**Caenorhabditis elegans cct-2 (T-complex protein 1 subunit beta)**

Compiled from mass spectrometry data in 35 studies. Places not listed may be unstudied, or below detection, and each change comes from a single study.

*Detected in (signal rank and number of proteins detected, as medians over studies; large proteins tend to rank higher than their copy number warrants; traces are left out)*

- whole animal	rank 120 of 4700 (4 studies, 51 to 210)
- embryo	rank 83 of 1900 (1 study)
- young adult	rank 150 of 3000 (4 studies, 73 to 300)
- gonad	rank 140 of 2500 (1 study)
- whole body	rank 230 of 4900 (10 studies, middle half 100 to 270)
- whole body (Caenorhabditis elegans with Salmonella enterica)	rank 63 of 320 (1 study)
- whole organism	rank 240 of 4100 (6 studies, 180 to 400)
- larva	rank 220 of 3300 (1 study)
- dauer larva	rank 210 of 3100 (1 study)
- L4 larva	rank 270 of 3800 (2 studies, 210 to 340)
- gravid adult	rank 320 of 3400 (1 study)
- germline	rank 150 of 720 (1 study)
- adult worm	rank 310 of 2100 (1 study)
- whole worm	rank 300 of 1400 (1 study)
- intestine	rank 400 of 2100 (1 study)

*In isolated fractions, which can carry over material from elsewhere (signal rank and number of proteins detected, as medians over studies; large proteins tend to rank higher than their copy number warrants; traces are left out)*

- whole-animal lysate, insoluble fraction	rank 160 of 2700 (1 study)
- whole animal, insoluble fraction	rank 250 of 3900 (1 study)
- whole-animal lysate, soluble fraction	rank 260 of 4000 (1 study)
- L4 larva, mitochondria	rank 430 of 5900 (1 study)
- larva, soluble fraction	rank 190 of 790 (1 study)
- whole animal, polysomes	rank 410 of 2900 (1 study)

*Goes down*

- adult day 10 vs adult day 1 — single whole adult Caenorhabditis elegans worms — 1.9-fold (n=10)
- adult day 5 vs adult day 1 — single whole adult Caenorhabditis elegans worms — 1.9-fold (n=11)
- added Hsp16.2 vs no added chaperone — insoluble fraction of lysate from non-synchronized hsp-17 deletion Caenorhabditis elegans heated at 37 °C — 2.3-fold (n=4)
- adult day 12 vs adult day 2, both control RNAi — whole adult Caenorhabditis elegans worms fed E. coli HT115 — 1.6-fold (n=5)

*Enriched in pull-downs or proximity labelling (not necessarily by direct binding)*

- anti-Lys48-linked polyubiquitin IP vs anti-FLAG control IP — immunoprecipitates from wild-type Caenorhabditis elegans at day 5 of adulthood — 4.8-fold (n=3)

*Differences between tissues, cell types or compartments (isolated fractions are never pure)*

- gonad vs intestine, single-worm tissue — Caenorhabditis elegans — 3.1-fold higher (n=6)
- gonad vs intestine, tissue pooled from five worms — Caenorhabditis elegans — 2.8-fold higher (n=4)
- gonad vs intestine — Caenorhabditis elegans — 4.5-fold higher (n=3)